**Small molecules identified in dill (Anethum graveolens)**

Dill, an aromatic herb of the carrot family, was extracted and profiled by liquid chromatography with tandem mass spectrometry. Names came from matching fragment spectra to reference libraries, which identifies only a small share of the plant's metabolites.

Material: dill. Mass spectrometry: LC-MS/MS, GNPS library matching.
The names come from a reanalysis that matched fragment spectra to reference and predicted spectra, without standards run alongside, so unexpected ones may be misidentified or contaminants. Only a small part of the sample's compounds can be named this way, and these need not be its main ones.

Histidine; Phenylalanine; Sinapic acid; Tryptophan; Tyrosine.

Besides free amino acids, the named compounds include sinapic acid, a hydroxycinnamic acid of the phenylpropanoid pathway common in plant tissues.